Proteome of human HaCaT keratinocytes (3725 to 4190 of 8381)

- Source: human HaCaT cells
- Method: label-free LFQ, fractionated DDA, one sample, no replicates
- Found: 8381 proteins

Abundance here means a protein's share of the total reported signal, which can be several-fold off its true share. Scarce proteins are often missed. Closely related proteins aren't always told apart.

Symbol	Accession	Share (ppm)
HIP1	O00291	22
TIA1	P31483	22
ZNFX1	Q9P2E3	22
THG1L	Q9NWX6	22
PAAF1	Q9BRP4	22
ANKZF1	Q9H8Y5	22
RFX1	P22670	22
B4DUT2	B4DUT2	22
ERCC6	Q03468	22
NCDN	Q9UBB6	22
ARHGAP32	A7KAX9	22
SAMD1	Q6SPF0	22
MNAT1	P51948	22
IMPACT	A0A024RC24	22
SUGP1	Q8IWZ8	22
TPBG	Q13641	22
R3HDM1	Q15032	22
ABCB7	O75027	22
POLD3	Q15054	22
TLN2	Q9Y4G6	22
PRPF38B	Q5VTL8	22
HAUS1	Q96CS2	22
PTPRS	Q13332	22
GPATCH8	Q9UKJ3	22
ACTR10	Q9NZ32	22
NDUFAF7	Q7L592	22
RINT1	Q6NUQ1	22
POLR3B	Q9NW08	22
RAB9A	P51151	22
ITPRIP	Q8IWB1	22
HSF1	Q00613	22
SMAD2	Q15796	22
DDX49	Q9Y6V7	22
HEATR5B	Q9P2D3	22
NHSL1	Q5SYE7	22
BRCA1	P38398	22
GSTZ1	A0A0A0MR33	22
TIMM10	P62072	22
ARID1B	Q8NFD5	22
SIRT5	Q9NXA8	22
WDR26	Q9H7D7	22
COMMD9	Q9P000	22
SEPTIN9	Q9UHD8	22
DCK	P27707	22
COG6	Q9Y2V7	22
PTER	Q96BW5	22
MAD2L1	Q13257	21
QTRT1	Q9BXR0	21
ZFC3H1	O60293	21
PHC2	Q8IXK0	21
TMED3	Q9Y3Q3	21
SBF1	O95248	21
BNC1	Q01954	21
CDC42EP1	Q00587	21
CFL2	Q9Y281	21
KIAA1210	Q9ULL0	21
NSMCE3	Q96MG7	21
AFG2B	Q9BVQ7	21
RTN1	Q16799	21
TCF25	Q9BQ70	21
PHRF1	Q9P1Y6	21
BCL9L	Q86UU0	21
CEP85	Q6P2H3	21
CBL	P22681	21
CXADR	P78310	21
ZC3H7A	Q8IWR0	21
PEG3	Q9GZU2	21
TFAP4	Q01664	21
INTS14	Q96SY0	21
IBA57	Q5T440	21
TARBP2	Q15633	21
NDUFB8	O95169	21
GSTT1	P30711	21
ITM2B	Q9Y287	21
CYBA	P13498	21
TFCP2	Q12800	21
FAM114A2	Q9NRY5	21
NDUFB3	O43676	21
SKA3	Q8IX90	21
POLR2M	Q6EEV4	21
KTI12	Q96EK9	21
SLC12A4	Q9UP95	21
ARHGEF12	Q9NZN5	21
B3KXN9	B3KXN9	21
TNFAIP8	O95379	21
ANKMY2	Q8IV38	21
EHMT2	Q96KQ7	21
SPC25	Q9HBM1	21
CAMSAP3	Q9P1Y5	21
TRAPPC4	Q9Y296	21
DDAH2	O95865	21
PTGR2	Q8N8N7	21
ARFGAP3	Q9NP61	21
MRPL57	Q9BQC6	21
FPGS	Q05932	21
NACC1	Q96RE7	21
CCDC137	Q6PK04	21
SCRN2	Q96FV2	21
SRPK2	P78362	21
NEDD1	Q8NHV4	21
LIMD1	Q9UGP4	21
BCR	P11274	21
VMP1	Q96GC9	21
FNBP4	Q8N3X1	21
PTPRF	P10586	21
WIPF2	Q8TF74	21
RPRD1A	Q96P16	21
PAK1IP1	Q9NWT1	21
RPTOR	Q8N122	21
SMAP1	Q8IYB5	21
TOR3A	Q9H497	21
ANKRD28	O15084	21
EIF1AD	Q8N9N8	21
RXRB	P28702	21
TJAP1	Q5JTD0	21
CHMP2B	Q9UQN3	21
BUD13	Q9BRD0	21
TP53RK	Q96S44	20
ACAP2	Q15057	20
SLC44A1	Q8WWI5	20
BLOC1S2	Q6QNY1	20
RAP2C	Q9Y3L5	20
SMARCA2	P51531	20
PRKD2	Q9BZL6	20
PAXBP1	Q9Y5B6	20
ASPSCR1	Q9BZE9	20
DNAJC1	Q96KC8	20
TOM1L1	O75674	20
MECR	Q9BV79	20
SLMAP	Q14BN4	20
TPRN	Q4KMQ1	20
TSC2	P49815	20
SLC12A6	Q9UHW9	20
TERF2	Q15554	20
RBM47	A0AV96	20
TBC1D13	Q9NVG8	20
ZWINT	B4DP12	20
GCC2	Q8IWJ2	20
CWF19L2	Q2TBE0	20
TEP1	Q99973	20
TONSL	Q96HA7	20
RBBP5	Q15291	20
SPG21	Q9NZD8	20
SCLY	Q96I15	20
CEMIP2	Q9UHN6	20
VPS50	Q96JG6	20
SLC39A14	Q15043	20
ERAL1	O75616	20
RWDD1	Q9H446	20
CDKAL1	Q5VV42	20
ASCC1	Q8N9N2	20
USP36	Q9P275	20
ISCU	Q9H1K1	20
UBAC2	Q8NBM4	20
ATG16L1	Q676U5	20
CHD2	O14647	20
MRPL55	Q7Z7F7	20
CRLF3	Q8IUI8	20
ADD3	Q9UEY8	20
DAP	P51397	20
OPTN	Q96CV9	20
CHMP3	Q9Y3E7	20
DNAJB6	A0A0J9YX62	20
CSNK1G3	Q9Y6M4	20
TMBIM6	P55061	20
PCCA	P05165	20
CEP41	Q9BYV8	20
HECTD3	Q5T447	20
DNAJC5	Q9H3Z4	20
TNFRSF21	O75509	20
FRMD6	Q96NE9	20
ARL2BP	Q9Y2Y0	20
ANO6	Q4KMQ2	20
ATG5	Q9H1Y0	20
ORC5	O43913	20
COX15	Q7KZN9	20
USP3	Q9Y6I4	20
NADSYN1	Q6IA69	20
CKS2	P33552	20
DHPS	P49366	20
COMMD10	Q9Y6G5	20
LRWD1	Q9UFC0	20
PCCB	P05166	20
AZI1	B2RN10	20
TAF6	P49848	20
UBE2Q1	Q7Z7E8	20
MRTFB	Q9ULH7	20
DCP1A	Q9NPI6	20
NCBP2	P52298	20
KIN	O60870	20
LRATD2	Q96KN1	20
MYD88	Q99836	20
SERPINB7	O75635	20
CASKIN2	Q8WXE0	20
BRD8	B5MCW3	20
IRF3	E2GIM5	20
TP53BP2	Q13625	20
TUBGCP5	Q96RT8	20
IFT27	Q9BW83	20
GPD1L	Q8N335	20
WTAP	Q15007	20
MRPL30	Q8TCC3	19
ZNF106	Q9H2Y7	19
USP48	Q86UV5	19
GPX8	E7ETY7	19
LPCAT3	Q6P1A2	19
STX6	O43752	19
MRPL18	Q9H0U6	19
NDUFB5	O43674	19
PDF	Q9HBH1	19
FNBP1L	Q5T0N5	19
RUSC1	Q68CX2	19
MRPL28	Q13084	19
SLC9A1	P19634	19
NAXD	Q8IW45	19
P3H1	Q32P28	19
SOAT1	P35610	19
EI24	O14681	19
MSTO1	Q9BUK6	19
SYNRG	Q9UMZ2	19
MMP14	P50281	19
C2CD5	Q86YS7	19
POLR3C	Q9BUI4	19
MED23	Q9ULK4	19
RABGEF1	Q9UJ41	19
NECTIN2	Q92692	19
GGPS1	O95749	19
CSNK1D	P48730	19
INPPL1	O15357	19
ATP8B1	O43520	19
CASP8	B5BU46	19
KAT7	O95251	19
WDR48	Q8TAF3	19
XRCC4	Q13426	19
RSL24D1	Q9UHA3	19
ZWILCH	Q9H900	19
DDR1	Q08345	19
TNRC18	O15417	19
MAP3K4	Q9Y6R4	19
MTIF2	P46199	19
SP3	Q02447	19
ERCC3	P19447	19
SLC38A10	Q9HBR0	19
IKBKB	O14920	19
PHLDA2	Q53GA4	19
TASOR2	Q5VWN6	19
MRFAP1	Q9Y605	19
TRUB1	Q8WWH5	19
ARID4B	Q4LE39	19
SPRYD4	Q8WW59	19
KLB	Q86Z14	19
METTL16	Q86W50	19
PROCR	Q9UNN8	19
SLC16A3	O15427	19
CEP78	Q5JTW2	19
LCMT1	Q9UIC8	19
NFATC2IP	Q8NCF5	19
BABAM1	Q9NWV8	19
DENND10/DENND10P1	Q8TCE6	19
HMGA2	P52926	19
BAG5	Q9UL15	19
DDX55	Q8NHQ9	19
LRRC1	Q9BTT6	19
AMFR	Q9UKV5	19
MRPS12	O15235	19
ABCB6	Q9NP58	19
TRAPPC12	Q8WVT3	19
ROMO1	P60602	19
HDAC4	P56524	19
CHURC1-FNTB	B4DL54	19
EHHADH	Q08426	19
MTCH1	Q9NZJ7	19
PINX1	Q96BK5	19
TAF5	Q15542	19
FBXO3	Q9UK99	19
CD276	Q5ZPR3	19
STARD5	Q9NSY2	19
PPP2R5A	Q15172	19
CDKN2AIP	Q9NXV6	19
THOC7	Q6I9Y2	19
SLC38A1	Q9H2H9	19
RBM5	P52756	19
RNF126	Q9BV68	19
IFIT2	P09913	19
PTPN9	P43378	19
PHACTR4	Q8IZ21	19
NPC1	O15118	19
CHMP7	Q8WUX9	19
SPATS2	Q86XZ4	19
MTX3	Q5HYI7	19
TSEN34	Q9BSV6	19
PRPSAP1	Q14558	19
PIGK	Q92643	18
ALKBH3	Q96Q83	18
NUDT11	Q96G61	18
TAOK1	Q7L7X3	18
COA7	Q96BR5	18
DEGS1	O15121	18
TSC22D4	Q9Y3Q8	18
UPF3B	Q9BZI7	18
DAPK1	P53355	18
CCNB1	P14635	18
ATG9A	Q7Z3C6	18
MAPRE3	Q9UPY8	18
DDX28	Q9NUL7	18
RETREG3	Q86VR2	18
PPFIBP2	Q8ND30	18
TTF1	Q15361	18
PPIL3	Q9H2H8	18
DCTN6	O00399	18
MCAT	Q8IVS2	18
MPHOSPH8	Q99549	18
MAP3K7	O43318	18
MRM1	Q6IN84	18
FLYWCH2	Q96CP2	18
ELF1	P32519	18
MT-ATP8	P03928	18
LIPA	P38571	18
PANK4	Q9NVE7	18
ETFDH	Q16134	18
FAM83G	A6ND36	18
ARL2	P36404	18
NSUN4	Q96CB9	18
RRAS	P10301	18
TOLLIP	Q9H0E2	18
PRPF39	Q86UA1	18
DOP1B	Q9Y3R5	18
ECSIT	Q9BQ95	18
ECE1	P42892	18
KATNA1	O75449	18
HPS6	Q86YV9	18
C8orf82	Q6P1X6	18
RGS10	O43665	18
NCS1	P62166	18
FNDC3A	Q9Y2H6	18
ITPR2	Q14571	18
LMAN2L	Q9H0V9	18
MALT1	Q9UDY8	18
FADD	Q13158	18
C6orf47	O95873	18
SIPA1L1	O43166	18
OCRL	Q01968	18
FYTTD1	Q96QD9	18
CASP1	P29466	18
ABT1	Q9ULW3	18
STARD13	Q9Y3M8	18
REPIN1	Q9BWE0	18
MIS12	Q9H081	18
FIS1	Q9Y3D6	18
YEATS4	O95619	18
HPGD	P15428	18
PHF14	O94880	18
MID1IP1	Q9NPA3	18
NDUFAF3	Q9BU61	18
VPS39	Q96JC1	18
CENPH	Q9H3R5	18
SLFN11	Q7Z7L1	18
SHPK	Q9UHJ6	18
COQ6	Q9Y2Z9	18
DPCD	Q9BVM2	18
GINS1	Q14691	18
TPRG1L	Q5T0D9	18
SH3D19	Q5HYK7	18
PMEPA1	Q969W9	18
ZC3H13	Q5T200	18
AIDA	Q96BJ3	18
SLU7	O95391	18
Q8IUI2	Q8IUI2	18
ZMYM4	Q5VZL5	18
RANBP9	Q96S59	18
LACTB	P83111	17
MED18	Q9BUE0	17
PDCD2L	Q9BRP1	17
NECAP2	Q9NVZ3	17
ASAP2	O43150	17
TBC1D22A	Q8WUA7	17
USP4	Q13107	17
ZNHIT6	Q9NWK9	17
TTC9C	Q8N5M4	17
MFSD10	Q14728	17
PPIP5K2	O43314	17
BET1L	Q9NYM9	17
NCAPH2	Q6IBW4	17
ERLIN1	O75477	17
TBC1D5	Q92609	17
COMMD8	Q9NX08	17
LAMB1	P07942	17
DUSP12	Q9UNI6	17
NOM1	Q5C9Z4	17
NSRP1	Q9H0G5	17
RBM7	J3KPD3	17
SNX33	Q8WV41	17
GPC1	P35052	17
UBE2G2	P60604	17
UNC13D	Q70J99	17
HSP90AA4P	Q58FG1	17
CDIPT	O14735	17
DNTTIP1	Q9H147	17
DNAJB4	Q9UDY4	17
POLB	P06746	17
OPLAH	O14841	17
PLEK2	Q9NYT0	17
EMSY	Q7Z589	17
KCMF1	Q9P0J7	17
SCARB1	Q8WTV0	17
HMGN5	P82970	17
SNX15	Q9NRS6	17
MFN1	Q8IWA4	17
CDK9	P50750	17
TGOLN2	O43493	17
COG8	Q96MW5	17
OARD1	Q9Y530	17
TRIM27	P14373	17
SLC30A1	Q9Y6M5	17
RALGPS2	Q86X27	17
ZNF787	Q6DD87	17
PRAG1	Q86YV5	17
WDR13	Q06DW9	17
MIEN1	Q9BRT3	17
RPP30	P78346	17
MIDEAS	Q6PJG2	17
FAM136A	Q96C01	17
MGST2	Q99735	17
VANGL1	Q8TAA9	17
ACBD6	Q9BR61	17
XPO6	Q96QU8	17
FAM120C	Q9NX05	17
UBE2R2	Q712K3	17
POLR2I	P36954	17
DERPC	P0CG12	17
COMMD3-BMI1	R4GMX3	17
CHMP6	Q96FZ7	17
TXNL4A	P83876	17
WWP2	O00308	17
FAM177A1	Q8N128	17
UBXN6	Q9BZV1	17
SCAF1	Q9H7N4	17
PPP1R12C	Q9BZL4	17
STAU2	Q9NUL3	17
ITGA4	P13612	17
RBCK1	Q9BYM8	17
GATB	O75879	17
B4DHM5	B4DHM5	17
MST1R	Q04912	17
FNDC3B	Q53EP0	17
PIP4K2B	P78356	17
MKNK1	Q9BUB5	17
CUTC	Q9NTM9	17
NFRKB	Q6P4R8	17
UNC119B	A6NIH7	17
DAAM1	Q9Y4D1	17
MARS2	Q96GW9	17
MOCOS	Q96EN8	17
NDUFB7	P17568	17
RNASEH2C	Q8TDP1	17
RBBP9	O75884	17
STX3	Q13277	17
POLR3E	Q9NVU0	17
PKD1	P98161	17
ATG4B	Q9Y4P1	16
BCAP29	Q9UHQ4	16
DPP7	Q9UHL4	16
NSD3	Q9BZ95	16
VPS35L	Q7Z3J2	16
MED8	Q96G25	16
INPP1	P49441	16